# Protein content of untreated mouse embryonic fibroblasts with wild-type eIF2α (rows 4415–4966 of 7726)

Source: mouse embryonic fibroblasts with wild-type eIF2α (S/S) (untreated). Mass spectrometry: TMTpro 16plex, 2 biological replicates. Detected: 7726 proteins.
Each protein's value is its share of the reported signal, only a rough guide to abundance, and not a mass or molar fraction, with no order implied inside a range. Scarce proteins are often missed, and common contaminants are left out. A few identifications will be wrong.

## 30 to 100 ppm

| Symbol | Name |
| --- | --- |
| 1810009A15Rik | Uncharacterized protein C11orf98 homolog |
| 1810030O07Rik | Uncharacterized protein CXorf38 homolog |
| Abhd6 | Monoacylglycerol lipase ABHD6 |
| Acot13 | Acyl-coenzyme A thioesterase 13 |
| Acox3 | Peroxisomal acyl-coenzyme A oxidase 3 |
| Actr5 | Actin-related protein 5 |
| Adamts1 | A disintegrin and metalloproteinase with thrombospondin motifs 1 |
| Afg2b | AAA+ ATPase domain-containing protein |
| Ago1 | Protein argonaute-1 |
| Ahr | Aryl hydrocarbon receptor |
| Akr1b10 | aldose reductase |
| Akt2 | RAC-beta serine/threonine-protein kinase |
| Alcam | CD166 antigen |
| Alg1 | Chitobiosyldiphosphodolichol beta-mannosyltransferase |
| Alkbh5 | RNA demethylase ALKBH5 |
| Ammecr1 | Nuclear protein AMMECR1 |
| Angptl2 | Angiopoietin-related protein 2 |
| Ankmy2 | Ankyrin repeat and MYND domain-containing protein 2 |
| Ankrd11 | Ankyrin repeat domain-containing protein 11 |
| Anks1 | Ankyrin repeat and SAM domain-containing protein 1A |
| Apc | Adenomatous polyposis coli protein |
| Arb2a | Cotranscriptional regulator ARB2A |
| Arglu1 | Arginine and glutamate rich 1 |
| Arhgef11 | Rho guanine nucleotide exchange factor 11 |
| Arid4a | AT-rich interactive domain-containing protein 4A |
| Arl6ip1 | ADP-ribosylation factor-like protein 6-interacting protein 1 |
| Armc1 | Armadillo repeat-containing protein 1 |
| Armt1 | Damage-control phosphatase ARMT1 |
| Aspm | Abnormal spindle-like microcephaly-associated protein homolog |
| Asrgl1 | Isoaspartyl peptidase/L-asparaginase |
| Atg4a | Cysteine protease ATG4A |
| Atp7a | Copper-transporting ATPase 1 |
| Atxn7l3b | Ataxin-7-like protein 3B |
| Bcas3 | BCAS3 microtubule associated cell migration factor |
| Bcl7c | B-cell CLL/lymphoma 7 protein family member C |
| Bcr | Breakpoint cluster region protein |
| Becn1 | Beclin-1 |
| Bid | BH3-interacting domain death agonist |
| Bltp1 | Bridge-like lipid transfer protein family member 1 |
| Bltp3b | Bridge-like lipid transfer protein family member 3B |
| Bnip1 | Vesicle transport protein SEC20 |
| Borcs5 | BLOC-1-related complex subunit 5 |
| Bub1 | Mitotic checkpoint serine/threonine-protein kinase BUB1 |
| Bud13 | BUD13 homolog |
| Bud23 | 18S rRNA (guanine-N(7))-methyltransferase |
| C1d | Nuclear nucleic acid-binding protein C1D |
| Cacul1 | CDK2-associated and cullin domain-containing protein 1 |
| Camkk1 | Calcium/calmodulin-dependent protein kinase kinase 1 |
| Casp8ap2 | CASP8-associated protein 2 |
| Cav2 | Caveolin-2 |
| Cbr2 | Carbonyl reductase [NADPH] 2 |
| Ccdc146 | Coiled-coil domain-containing protein 146 |
| Ccnl1 | Cyclin-L1 |
| Cd63 | CD63 antigen |
| Cdca5 | Sororin |
| Cdkn2aipnl | CDKN2AIP N-terminal-like protein |
| Cenph | Centromere protein H |
| Cfap298 | Cilia- and flagella-associated protein 298 |
| Chchd4 | Mitochondrial intermembrane space import and assembly protein 40 |
| Chmp1b2 | Charged multivesicular body protein 1B2 |
| Chmp7 | Charged multivesicular body protein 7 |
| Ciao2b | Cytosolic iron-sulfur assembly component 2B |
| Ciz1 | CDKN1A interacting zinc finger protein 1 |
| Clec16a | Protein CLEC16A |
| Clptm1l | Lipid scramblase CLPTM1L |
| Cnot2 | CCR4-NOT transcription complex subunit 2 |
| Cnot6 | CCR4-NOT transcription complex subunit 6 |
| Commd7 | COMM domain-containing protein 7 |
| Cox6a1 | Cytochrome c oxidase subunit 6A1, mitochondrial |
| Cpeb4 | Cytoplasmic polyadenylation element-binding protein 4 |
| Cr1l | Complement component receptor 1-like protein |
| Crbn | Protein cereblon |
| Creb1 | Cyclic AMP-responsive element-binding protein 1 |
| Ctnnal1 | Alpha-catulin |
| Cx3cl1 | Fractalkine |
| Cyb5r4 | Cytochrome b5 reductase 4 |
| Cybc1 | Cytochrome b-245 chaperone 1 |
| Daxx | Death domain-associated protein 6 |
| Ddah2 | Putative hydrolase DDAH2 |
| Dennd5a | DENN domain-containing protein 5A |
| Des | Desmin |
| Dgke | Diacylglycerol kinase epsilon |
| Dixdc1 | Dixin |
| Drap1 | Dr1-associated corepressor |
| Dtx2 | Probable E3 ubiquitin-protein ligase DTX2 |
| Dtx3l | E3 ubiquitin-protein ligase DTX3L |
| Dusp3 | Dual specificity protein phosphatase 3 |
| Dysf | Dysferlin |
| Echdc2 | Enoyl-CoA hydratase domain-containing protein 2, mitochondrial |
| Edrf1 | Erythroid differentiation-related factor 1 |
| Efnb1 | Ephrin-B1 |
| Epc1 | Enhancer of polycomb homolog 1 |
| Ergic2 | Endoplasmic reticulum-Golgi intermediate compartment protein 2 |
| Exo1 | Exonuclease 1 |
| Exog | Nuclease EXOG, mitochondrial |
| Eya3 | Protein phosphatase EYA3 |
| Fam120c | Constitutive coactivator of PPAR-gamma-like protein 2 |
| Fbll1 | RNA 2'-O-methyltransferase FBLL1 |
| Fbxo2 | F-box only protein 2 |
| Fcsk | L-fucose kinase |
| Fdx2 | Ferredoxin-2, mitochondrial |
| Fignl1 | Fidgetin-like protein 1 |
| Flvcr1 | Choline/ethanolamine transporter FLVCR1 |
| Foxc1 | Forkhead box protein C1 |
| Fpgs | Folylpolyglutamate synthase, mitochondrial |
| Fsaf1 | 40S small subunit processome assembly factor 1 |
| Fxn | Frataxin, mitochondrial |
| Gatd1 | Glutamine amidotransferase-like class 1 domain-containing protein 1 |
| Gbp3 | Guanylate-binding protein 3 |
| Gfra1 | GDNF family receptor alpha-1 |
| Gja1 | Gap junction alpha-1 protein |
| Gltp | Glycolipid transfer protein |
| Gmeb1 | Glucocorticoid modulatory element-binding protein 1 |
| Gmpr | GMP reductase 1 |
| Gpat4 | Glycerol-3-phosphate acyltransferase 4 |
| Gpr107 | Protein GPR107 |
| Hagh | Hydroxyacylglutathione hydrolase, mitochondrial |
| Haus4 | HAUS augmin-like complex subunit 4 |
| Hdac3 | Histone deacetylase 3 |
| Hebp1 | Heme-binding protein 1 |
| Hps5 | BLOC-2 complex member HPS5 |
| Ifi35 | Interferon-induced 35 kDa protein homolog |
| Ifit3 | Interferon-induced protein with tetratricopeptide repeats 3 |
| Ifrd2 | Interferon-related developmental regulator 2 |
| Igfbp2 | Insulin-like growth factor-binding protein 2 |
| Ilvbl | 2-hydroxyacyl-CoA lyase 2 |
| Ino80 | Chromatin-remodeling ATPase INO80 |
| Inpp5f | Phosphatidylinositide phosphatase SAC2 |
| Irs1 | Insulin receptor substrate 1 |
| Irs2 | Insulin receptor substrate 2 |
| Itm2b | Integral membrane protein 2B |
| Itpr1 | Inositol 1,4,5-trisphosphate-gated calcium channel ITPR1 |
| Kctd5 | BTB/POZ domain-containing protein KCTD5 |
| Klhl11 | Kelch-like protein 11 |
| L2hgdh | L-2-hydroxyglutarate dehydrogenase, mitochondrial |
| Lclat1 | Lysocardiolipin acyltransferase 1 |
| Lgals9 | Galectin-9 |
| Lgalsl | Galectin-related protein |
| Lin9 | Protein lin-9 homolog |
| Lrp2 | Low-density lipoprotein receptor-related protein 2 |
| Lrr1 | Leucine-rich repeat protein 1 |
| Mad2l1bp | MAD2L1-binding protein |
| Map3k3 | Mitogen-activated protein kinase kinase kinase 3 |
| Mapkapk5 | MAP kinase-activated protein kinase 5 |
| Mark3 | MAP/microtubule affinity-regulating kinase 3 |
| Mau2 | MAU2 chromatid cohesion factor homolog |
| Mbd2 | Methyl-CpG-binding domain protein 2 |
| Med7 | Mediator of RNA polymerase II transcription subunit 7 |
| Mier1 | Mesoderm induction early response protein 1 |
| Mocs2 | Molybdopterin synthase catalytic subunit |
| Mrpl30 | Large ribosomal subunit protein uL30m |
| Mrpl4 | Large ribosomal subunit protein uL4m |
| Mrpl43 | Large ribosomal subunit protein mL43 |
| Mrpl57 | Large ribosomal subunit protein mL63 |
| Mrps26 | Small ribosomal subunit protein mS26 |
| Mrps28 | Small ribosomal subunit protein bS1m |
| Mrps6 | Small ribosomal subunit protein bS6m |
| Mthfsd | Methenyltetrahydrofolate synthase domain-containing protein |
| Mtmr1 | Phosphatidylinositol-3-phosphate phosphatase MTMR1 |
| Mtmr9 | Myotubularin-related protein 9 |
| Mtx3 | Metaxin |
| Ncoa2 | Nuclear receptor coactivator 2 |
| ND1 | NADH-ubiquinone oxidoreductase chain 1 |
| Ndufa6 | NADH dehydrogenase [ubiquinone] 1 alpha subcomplex subunit 6 |
| Ndufs7 | NADH dehydrogenase [ubiquinone] iron-sulfur protein 7, mitochondrial |
| Nelfa | Negative elongation factor A |
| Nherf2 | Na(+)/H(+) exchange regulatory cofactor NHE-RF2 |
| Nmt2 | Glycylpeptide N-tetradecanoyltransferase 2 |
| Nsl1 | NSL1, MIS12 kinetochore complex component |
| Oard1 | ADP-ribose glycohydrolase OARD1 |
| Ogg1 | N-glycosylase/DNA lyase |
| Olfml2b | Olfactomedin-like protein 2B |
| Ormdl2 | ORM1-like protein 2 |
| Pak4 | Serine/threonine-protein kinase PAK 4 |
| Pam16 | Mitochondrial import inner membrane translocase subunit TIM16 |
| Parp10 | Protein mono-ADP-ribosyltransferase PARP10 |
| Pcdh18 | Protocadherin 18 |
| Pclaf | PCNA-associated factor |
| Pcyt2 | Ethanolamine-phosphate cytidylyltransferase |
| Pdcd2l | Programmed cell death protein 2-like |
| Pex3 | Peroxisomal biogenesis factor 3 |
| Phc2 | Polyhomeotic-like protein 2 |
| Pld3 | 5'-3' exonuclease PLD3 |
| Plekhf1 | Pleckstrin homology domain-containing family F member 1 |
| Plekhg3 | Pleckstrin homology domain-containing family G member 3 |
| Pole3 | DNA polymerase epsilon subunit 3 |
| Polr1h | DNA-directed RNA polymerase I subunit RPA12 |
| Polr3g | DNA-directed RNA polymerase III subunit RPC7 |
| Ppp1r37 | Protein phosphatase 1 regulatory subunit 37 |
| Ppt1 | Palmitoyl-protein thioesterase 1 |
| Prpf38b | Pre-mRNA-splicing factor 38B |
| Ptgs1 | Prostaglandin G/H synthase 1 |
| Ptpn21 | Tyrosine-protein phosphatase non-receptor type 21 |
| Pttg1ip | Pituitary tumor-transforming gene 1 protein-interacting protein |
| Q5EBG8 | Uncharacterized protein C1orf50 homolog |
| Q8BGC1 | UPF0489 protein C5orf22 homolog |
| Q922M7 | Ashwin |
| R3hcc1 | R3H and coiled-coil domain-containing protein 1 |
| Rchy1 | RING finger and CHY zinc finger domain-containing protein 1 |
| Retreg1 | Reticulophagy regulator 1 |
| Riok3 | Serine/threonine-protein kinase RIO3 |
| Ripor1 | Rho family-interacting cell polarization regulator 1 |
| Rlig1 | RNA ligase 1 |
| Rnaset2b/Rnaset2a | Ribonuclease T2-B |
| Rnf168 | E3 ubiquitin-protein ligase RNF168 |
| Rnf6 | E3 ubiquitin-protein ligase RNF6 |
| Rpap2 | Putative RNA polymerase II subunit B1 CTD phosphatase Rpap2 |
| Rraga/Rragb | Ras-related GTP-binding protein A |
| Rtkn | Rhotekin |
| Scarf2 | Scavenger receptor class F member 2 |
| Sdc1 | Syndecan-1 |
| Sec14l1 | SEC14-like protein 1 |
| Selenoi | Ethanolaminephosphotransferase 1 |
| Selenoo | Protein adenylyltransferase SelO, mitochondrial |
| Senp1 | Sentrin-specific protease 1 |
| Sepsecs | O-phosphoseryl-tRNA(Sec) selenium transferase |
| Sgcb | Beta-sarcoglycan |
| Sgf29 | SAGA-associated factor 29 |
| Shroom4 | Protein Shroom4 |
| Sin3b | Paired amphipathic helix protein Sin3b |
| Sipa1l1 | Signal-induced proliferation-associated 1-like protein 1 |
| Sipa1l3 | Signal-induced proliferation-associated 1-like protein 3 |
| Slc16a1 | Monocarboxylate transporter 1 |
| Slc7a5 | Large neutral amino acids transporter small subunit 1 |
| Slc7a6os | Probable RNA polymerase II nuclear localization protein SLC7A6OS |
| Smg7 | Nonsense-mediated mRNA decay factor SMG7 |
| Spcs1 | Signal peptidase complex subunit 1 |
| Spg21 | Maspardin |
| Stard13 | StAR-related lipid transfer protein 13 |
| Supt4h1b/Supt4h1a | Transcription elongation factor SPT4-B |
| Taco1 | Translational activator of cytochrome c oxidase 1 |
| Taf11 | Transcription initiation factor TFIID subunit 11 |
| Tbc1d10b | TBC1 domain family member 10B |
| Tbc1d25 | TBC1 domain family member 25 |
| Terf2 | Telomeric repeat-binding factor 2 |
| Tfe3/Mitf | Transcription factor E3 |
| Timp3 | Metalloproteinase inhibitor 3 |
| Tmsb4x | Thymosin beta-4 |
| Tnip1 | TNFAIP3-interacting protein 1 |
| Tomm20 | Mitochondrial import receptor subunit TOM20 homolog |
| Tor3a | Torsin-3A |
| Tpst1 | Protein-tyrosine sulfotransferase 1 |
| Trappc1 | Trafficking protein particle complex subunit 1 |
| Trim24 | Transcription intermediary factor 1-alpha |
| Trim59 | Tripartite motif-containing protein 59 |
| Tsc1 | Hamartin |
| Tuba4a | Tubulin alpha-4A chain |
| Tubb1 | Tubulin beta-1 chain |
| Twnk | Twinkle mtDNA helicase |
| Ubap1 | Ubiquitin-associated protein 1 |
| Ube2f | NEDD8-conjugating enzyme UBE2F |
| Uck1 | Uridine-cytidine kinase |
| Uimc1 | BRCA1-A complex subunit RAP80 |
| Uri1 | Unconventional prefoldin RPB5 interactor |
| Vipas39 | Spermatogenesis-defective protein 39 homolog |
| Vps33a | Vacuolar protein sorting-associated protein 33A |
| Vps37a | Vacuolar protein sorting-associated protein 37A |
| Vps37b | Vacuolar protein sorting-associated protein 37B |
| Vps72 | Vacuolar protein sorting-associated protein 72 homolog |
| Wdfy3 | WD repeat and FYVE domain-containing protein 3 |
| Wdr89 | WD repeat-containing protein 89 |
| Wwp2 | NEDD4-like E3 ubiquitin-protein ligase WWP2 |
| Zfp91 | E3 ubiquitin-protein ligase ZFP91 |

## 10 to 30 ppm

| Gene name | Protein name |
| --- | --- |
| 2700097O09Rik | RIKEN cDNA 2700097O09 gene |
| Aamdc | Mth938 domain-containing protein |
| Abhd1 | Protein ABHD1 |
| Abl2 | Tyrosine-protein kinase ABL2 |
| Adprs | ADP-ribosylhydrolase ARH3 |
| Aff4 | AF4/FMR2 family member 4 |
| Aifm2 | Ferroptosis suppressor protein 1 |
| Akirin2 | Akirin-2 |
| Akt1s1 | Proline-rich AKT1 substrate 1 |
| Aldh5a1 | Succinate-semialdehyde dehydrogenase, mitochondrial |
| Alg8 | Dolichyl pyrophosphate Glc1Man9GlcNAc2 alpha-1,3-glucosyltransferase |
| Amacr | Alpha-methylacyl-CoA racemase |
| Amot | Angiomotin |
| Angel2 | Protein angel homolog 2 |
| Ap4b1 | AP-4 complex subunit beta-1 |
| Arap1 | Arf-GAP with Rho-GAP domain, ANK repeat and PH domain-containing protein 1 |
| Arl2bp | ADP-ribosylation factor-like protein 2-binding protein |
| Arln | Sarcoplasmic/endoplasmic reticulum calcium ATPase regulator ARLN |
| Arrb2 | Beta-arrestin-2 |
| Asf1a | Histone chaperone ASF1A |
| Atg2a | Autophagy-related protein 2 homolog A |
| Atpaf1 | ATP synthase mitochondrial F1 complex assembly factor 1 |
| Atrn | Attractin |
| Babam1 | BRISC and BRCA1-A complex member 1 |
| Baz2a | Bromodomain adjacent to zinc finger domain protein 2A |
| Baz2b | Bromodomain adjacent to zinc finger domain protein 2B |
| Bcap29 | B-cell receptor-associated protein 29 |
| Bcl10 | B-cell lymphoma/leukemia 10 |
| Bet1 | BET1 homolog |
| Birc2 | Baculoviral IAP repeat-containing protein 2 |
| Bsdc1 | BSD domain-containing protein 1 |
| C2cd3 | C2 domain-containing protein 3 |
| Capn7 | Calpain-7 |
| Carhsp1 | Calcium-regulated heat stable protein 1 |
| Casp2 | Caspase-2 |
| Casp9 | Caspase-9 |
| Cbx4 | E3 SUMO-protein ligase CBX4 |
| Ccdc174 | Coiled-coil domain-containing protein 174 |
| Cd34 | Hematopoietic progenitor cell antigen CD34 |
| Cdc42bpa | Serine/threonine-protein kinase MRCK alpha |
| Cdc42ep1 | CDC42 effector protein 1 |
| Cdc42ep4 | Cdc42 effector protein 4 |
| Cdk2ap1/Cdk2ap2 | Cyclin-dependent kinase 2-associated protein 1 |
| Cdk6 | Cyclin-dependent kinase 6 |
| Cdkal1 | Threonylcarbamoyladenosine tRNA methylthiotransferase |
| Cebpb | CCAAT/enhancer-binding protein beta |
| Cep135 | Centrosomal protein of 135 kDa |
| Cep192 | Centrosomal protein 192 |
| Cep41 | Centrosomal protein of 41 kDa |
| Chac2 | Putative glutathione-specific gamma-glutamylcyclotransferase 2 |
| Chd2 | Chromodomain-helicase-DNA-binding protein 2 |
| Chkb | Choline/ethanolamine kinase |
| Clk3 | Dual specificity protein kinase CLK3 |
| Clmn | Calmin |
| Clstn1 | Calsyntenin-1 |
| Clybl | Citramalyl-CoA lyase, mitochondrial |
| Cnot6l | CCR4-NOT transcription complex subunit 6-like |
| Coa5 | Cytochrome c oxidase assembly factor 5 |
| Coa6 | Cytochrome c oxidase assembly factor 6 homolog |
| Cog8 | Conserved oligomeric Golgi complex subunit 8 |
| Crat | Carnitine O-acetyltransferase |
| Ctu1 | Cytoplasmic tRNA 2-thiolation protein 1 |
| Cuedc2 | CUE domain-containing protein 2 |
| D030056L22Rik | Uncharacterized protein C9orf40 homolog |
| D17H6S56E-5 | DNA segment, Chr 17, human D6S56E 5 |
| Daglb | Diacylglycerol lipase-beta |
| Dctn6 | Dynactin subunit 6 |
| Dennd2b | DENN domain-containing protein 2B |
| Dhrs7b | Dehydrogenase/reductase SDR family member 7B |
| Dhx40 | Probable ATP-dependent RNA helicase DHX40 |
| Diablo | Diablo IAP-binding mitochondrial protein |
| Dip2a | Disco-interacting protein 2 homolog A |
| Dis3l | DIS3-like exonuclease 1 |
| Dnmbp | Dynamin-binding protein |
| Dpcd | Protein DPCD |
| Dph6 | Diphthine--ammonia ligase |
| Dpp8 | Dipeptidyl peptidase 8 |
| Dus2 | tRNA-dihydrouridine(20) synthase [NAD(P)+]-like |
| E2f4 | Transcription factor E2F4 |
| Eef1akmt2 | EEF1A lysine methyltransferase 2 |
| Eif4e2 | Eukaryotic translation initiation factor 4E type 2 |
| Eif5a2 | Eukaryotic translation initiation factor 5A-2 |
| Elovl1 | Very long chain fatty acid elongase 1 |
| Emc6 | ER membrane protein complex subunit 6 |
| Eogt | EGF domain-specific O-linked N-acetylglucosamine transferase |
| Eps8l2 | Epidermal growth factor receptor kinase substrate 8-like protein 2 |
| Ercc1 | DNA excision repair protein ERCC-1 |
| Etv6 | Transcription factor ETV6 |
| Evi5 | Ecotropic viral integration site 5 protein |
| Extl3 | Exostosin-like 3 |
| Fahd1 | Oxaloacetate tautomerase FAHD1, mitochondrial |
| Fam83d | Protein FAM83D |
| Fanca | Fanconi anemia group A protein homolog |
| Fbxl8 | F-box/LRR-repeat protein 8 |
| Fkbpl | FK506-binding protein-like |
| Flywch1 | FLYWCH-type zinc finger-containing protein 1 |
| Fmnl2 | Formin-like protein 2 |
| Fn3krp | Ketosamine-3-kinase |
| Fntb | Protein farnesyltransferase subunit beta |
| Fut8 | Alpha-(1,6)-fucosyltransferase |
| Gabarapl1 | Gamma-aminobutyric acid receptor-associated protein-like 1 |
| gag-pro-pol | Gag-Pol polyprotein |
| Galnt4 | Polypeptide N-acetylgalactosaminyltransferase 4 |
| Gamt | Guanidinoacetate N-methyltransferase |
| Gatb | Glutamyl-tRNA(Gln) amidotransferase subunit B, mitochondrial |
| Gbp2 | Guanylate-binding protein 2 |
| Gemin6 | Gem-associated protein 6 |
| Gm20431 | Predicted gene 20431 |
| Gmppa | Mannose-1-phosphate guanylyltransferase regulatory subunit alpha |
| Gng10 | Guanine nucleotide-binding protein G(I)/G(S)/G(O) subunit gamma-10 |
| Gon4l | GON-4-like protein |
| Gosr2 | Golgi SNAP receptor complex member 2 |
| Gpalpp1 | GPALPP motifs-containing protein 1 |
| Gstz1 | Maleylacetoacetate isomerase |
| Guf1 | Translation factor Guf1, mitochondrial |
| Gzf1 | GDNF-inducible zinc finger protein 1 |
| Hemk2 | Methyltransferase HEMK2 |
| Hint2 | Adenosine 5'-monophosphoramidase HINT2 |
| Hltf | Helicase-like transcription factor |
| Hmg20b | SWI/SNF-related matrix-associated actin-dependent regulator of chromatin subfamily E member 1-related |
| Hmga2 | High mobility group protein HMGI-C |
| Ifi202a | Ifi202a |
| Ift22 | Intraflagellar transport protein 22 homolog |
| Igtp | Immunity-related GTPase family M protein 3 |
| Inip | SOSS complex subunit C |
| Isca2 | Iron-sulfur cluster assembly 2 homolog, mitochondrial |
| Iscu | Iron-sulfur cluster assembly enzyme ISCU |
| Itga6 | Integrin alpha-6 |
| Itgb3 | Integrin beta-3 |
| Itpr2 | Inositol 1,4,5-trisphosphate-gated calcium channel ITPR2 |
| Ivd | Isovaleryl-CoA dehydrogenase, mitochondrial |
| Kat14 | Cysteine-rich protein 2-binding protein |
| Kdsr | 3-ketodihydrosphingosine reductase |
| Kif18b | Kinesin-like protein KIF18B |
| Kif21a | Kinesin-like protein KIF21A |
| Klhl20 | Kelch-like protein 20 |
| Krit1 | Krev interaction trapped protein 1 |
| Lama5 | Laminin subunit alpha-5 |
| Lcmt1 | Leucine carboxyl methyltransferase 1 |
| Lgals8 | Galectin-8 |
| Lin54 | Protein lin-54 homolog |
| Loxl4 | Lysyl oxidase homolog 4 |
| Lrch1 | Leucine-rich repeat and calponin homology domain-containing protein 1 |
| Lrp1b | Low-density lipoprotein receptor-related protein 1B |
| Lrrc20 | Leucine-rich repeat-containing protein 20 |
| Lrrc57 | Leucine-rich repeat-containing protein 57 |
| Lsm11 | U7 snRNA-associated Sm-like protein LSm11 |
| Lyn | Tyrosine-protein kinase Lyn |
| Macrod1 | ADP-ribose glycohydrolase MACROD1 |
| Max | Protein max |
| Mbnl2 | Muscleblind-like 2 isoform 3 |
| Mcur1 | Mitochondrial calcium uniporter regulator 1 |
| Med29 | Mediator of RNA polymerase II transcription subunit 29 |
| Med31 | Mediator of RNA polymerase II transcription subunit 31 |
| Mef2d | Myocyte-specific enhancer factor 2D |
| Mocs1 | Molybdenum cofactor biosynthesis protein 1 |
| Mospd2 | Motile sperm domain-containing protein 2 |
| Mpp2 | MAGUK p55 subfamily member 2 |
| Mrm3 | rRNA methyltransferase 3, mitochondrial |
| Mrpl40 | Large ribosomal subunit protein mL40 |
| Mrpl51 | Large ribosomal subunit protein mL51 |
| Mrps16 | Small ribosomal subunit protein bS16m |
| Msh3 | DNA mismatch repair protein Msh3 |
| Msra | Mitochondrial peptide methionine sulfoxide reductase |
| Mta3 | Metastasis-associated protein MTA3 |
| Mtfr1l | Mitochondrial fission regulator 1-like |
| Mthfs | 5-formyltetrahydrofolate cyclo-ligase |
| Mtmr4 | Phosphatidylinositol-3,5-bisphosphate 3-phosphatase MTMR4 |
| Mtrr | Methionine synthase reductase |
| Myo15a | Unconventional myosin-XV |
| Naa12 | N-terminal amino-acid N(alpha)-acetyltransferase NatA |
| Naa30 | N-alpha-acetyltransferase 30 |
| Nacad | NAC-alpha domain-containing protein 1 |
| Nadk | NAD kinase |
| Natd1 | Protein NATD1 |
| Ndufa2 | NADH dehydrogenase [ubiquinone] 1 alpha subcomplex subunit 2 |
| Nek1 | Serine/threonine-protein kinase Nek1 |
| Nf2 | Merlin |
| Nfil3 | Nuclear factor interleukin-3-regulated protein |
| Nipsnap1 | Protein NipSnap homolog 1 |
| Nit1 | Deaminated glutathione amidase |
| Noct | Nocturnin |
| Nr2c2 | Nuclear receptor subfamily 2 group C member 2 |
| Nsun4 | 5-cytosine rRNA methyltransferase NSUN4 |
| Oas1a | 2'-5'-oligoadenylate synthase 1A |
| Oxa1l | Mitochondrial inner membrane protein OXA1L |
| Pex1 | Peroxisomal ATPase PEX1 |
| Pex14 | Peroxisomal membrane protein PEX14 |
| Pfkfb4 | 6-phosphofructo-2-kinase/fructose-2,6-bisphosphatase 4 |
| Pgs1 | CDP-diacylglycerol--glycerol-3-phosphate 3-phosphatidyltransferase, mitochondrial |
| Plscr3 | Phospholipid scramblase 3 |
| Polr1f | DNA-directed RNA polymerase I subunit RPA43 |
| Ppox | Protoporphyrinogen oxidase |
| Ppp1cc | Serine/threonine-protein phosphatase PP1-gamma catalytic subunit |
| Ppt2 | Lysosomal thioesterase PPT2 |
| Prnp | Major prion protein |
| Psmb8 | Proteasome subunit beta type-8 |
| Psmc3ip | Homologous-pairing protein 2 homolog |
| Pvr | Cd155 |
| Q80X32 | UPF0461 protein C5orf24 homolog |
| Q91WD4 | UPF0415 protein C7orf25 homolog |
| Q9CRC3 | UPF0235 protein C15orf40 homolog |
| Qtrt1 | Queuine tRNA-ribosyltransferase catalytic subunit 1 |
| Rabac1 | Prenylated Rab acceptor protein 1 |
| Rad51ap1 | RAD51-associated protein 1 |
| Rad51c | DNA repair protein RAD51 homolog 3 |
| Rad54l2 | Helicase ARIP4 |
| Ralbp1 | RalA-binding protein 1 |
| Ranbp6 | Ran-binding protein 6 |
| Rarg | Retinoic acid receptor gamma |
| Rell1 | RELT-like protein 1 |
| Ric1 | Guanine nucleotide exchange factor subunit RIC1 |
| Rilpl1 | RILP-like protein 1 |
| Ripk3 | Receptor-interacting serine/threonine-protein kinase 3 |
| Ripor2 | Rho family-interacting cell polarization regulator 2 |
| Rnf25 | E3 ubiquitin-protein ligase RNF25 |
| Rnpc3 | RNA-binding region-containing protein 3 |
| Rpp25l | Ribonuclease P protein subunit p25-like protein |
| Rrp36 | Ribosomal RNA processing protein 36 homolog |
| Rsl24d1 | Probable ribosome biogenesis protein RLP24 |
| Rsrc1 | Serine/Arginine-related protein 53 |
| Rtn3 | Reticulon-3 |
| Samd4b | Protein Smaug homolog 2 |
| Sass6 | Spindle assembly abnormal protein 6 homolog |
| Secisbp2l | Selenocysteine insertion sequence-binding protein 2-like |
| Serpinf1 | Pigment epithelium-derived factor |
| Skp2 | S-phase kinase-associated protein 2 |
| Slc1a5 | Neutral amino acid transporter B(0) |
| Slc4a2 | Anion exchange protein 2 |
| Smarca2 | SWI/SNF-related matrix-associated actin-dependent regulator of chromatin subfamily A member 2 |
| Smpd2 | Sphingomyelin phosphodiesterase 2 |
| Snx16 | Sorting nexin-16 |
| Snx21 | Sorting nexin-21 |
| Srd5a3 | Polyprenal reductase |
| Sumo3 | Small ubiquitin-related modifier 3 |
| Supt20h | Transcription factor SPT20 homolog |
| Synj2bp | Synaptojanin-2-binding protein |
| Taf6l | TAF6-like RNA polymerase II p300/CBP-associated factor-associated factor 65 kDa subunit 6L |
| Tank | TRAF family member-associated NF-kappa-B activator |
| Tap1 | Antigen peptide transporter 1 |
| Tapbp | Tapasin |
| Tarbp1 | tRNA (guanosine(18)-2'-O)-methyltransferase TARBP1 |
| Tbc1d2b | TBC1 domain family member 2B |
| Tcf12 | Transcription factor 12 |
| Tcf3 | Transcription factor E2-alpha |
| Tead3 | Transcriptional enhancer factor TEF-5 |
| Terf1 | Telomeric repeat-binding factor 1 |
| Tfap4 | Activator protein 4 |
| Tgfb3 | Transforming growth factor beta-3 proprotein |
| Tipin | TIMELESS-interacting protein |
| Tmem59 | Transmembrane protein 59 |
| Tmem62 | Transmembrane protein 62 |
| Tmem87a | Transmembrane protein 87A |
| Tnfaip3 | Tumor necrosis factor alpha-induced protein 3 |
| Tp53bp2 | Apoptosis-stimulating of p53 protein 2 |
| Tpmt | Thiopurine S-methyltransferase |
| Tprn | Taperin |
| Trim27 | Zinc finger protein RFP |
| Trmu | Mitochondrial tRNA-specific 2-thiouridylase 1 |
| Troap | Tastin |
| Tspan4 | Tetraspanin-4 |
| Ttc17 | Tetratricopeptide repeat protein 17 |
| Twsg1 | Twisted gastrulation protein homolog 1 |
| Txndc15 | Thioredoxin domain-containing protein 15 |
| Ube2b | Ubiquitin-conjugating enzyme E2 B |
| Ube2g2 | Ubiquitin-conjugating enzyme E2 G2 |
| Ubxn6 | UBX domain-containing protein 6 |
| Uqcc1 | Ubiquinol-cytochrome c reductase complex assembly factor 1 |
| Usp32 | Ubiquitin carboxyl-terminal hydrolase 32 |
| Usp33 | Ubiquitin carboxyl-terminal hydrolase 33 |
| Utp23 | rRNA-processing protein UTP23 homolog |
| Vars2 | Valine--tRNA ligase, mitochondrial |
| Vma21 | Vacuolar ATPase assembly integral membrane protein Vma21 |
| Vps37c | Vacuolar protein sorting-associated protein 37C |
| Wdr45 | WD repeat domain phosphoinositide-interacting protein 4 |
| Wipf2 | WAS/WASL-interacting protein family member 2 |
| Wipi1 | WD repeat domain phosphoinositide-interacting protein 1 |
| Xpo6 | Exportin-6 |
| Yju2 | Splicing factor YJU2 |
| Yy1 | Transcriptional repressor protein YY1 |
| Zbed6 | Zinc finger BED domain-containing protein 6 |
| Zbtb11 | Zinc finger and BTB domain-containing protein 11 |
| Zdhhc20 | Palmitoyltransferase ZDHHC20 |
| Zer1 | Protein zer-1 homolog |
| Zfyve9 | Zinc finger FYVE domain-containing protein |
| Znf106 | Zinc finger protein 106 |
| Znf771 | Zinc finger protein 771 |
| Znhit2 | Zinc finger HIT domain-containing protein 2 |
| Zzz3 | ZZ-type zinc finger-containing protein 3 |